**IFIT1B Protein IFIT1 homolog B, Homo sapiens**

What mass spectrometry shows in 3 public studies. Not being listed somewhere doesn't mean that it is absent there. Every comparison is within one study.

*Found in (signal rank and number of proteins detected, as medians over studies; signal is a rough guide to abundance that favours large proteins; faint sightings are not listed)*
* oral squamous cell carcinoma: no. 710 of 4600 (1 study)
* cerebral cortex: no. 2300 of 5500 (1 study)

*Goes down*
* auxin-induced UPF1 depletion (15 h) vs DMSO, in human HCT116 cells with auxin-inducible degron-tagged UPF1: 1.8× (n=5)
* auxin-induced UPF1 depletion (24 h) vs DMSO, in human HCT116 cells with auxin-inducible degron-tagged UPF1: 1.8× (n=4)